== MGAL_10B003642 (Endoplasmic reticulum resident protein 44), Mytilus galloprovincialis ==

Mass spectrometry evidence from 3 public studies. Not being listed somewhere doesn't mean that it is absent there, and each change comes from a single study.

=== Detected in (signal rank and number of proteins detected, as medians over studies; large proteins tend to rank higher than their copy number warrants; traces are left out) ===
oocytes; no. 460 of 2700 (1 study)
gill; no. 550 of 3600 (1 study)
hemocytes; no. 670 of 1100 (1 study)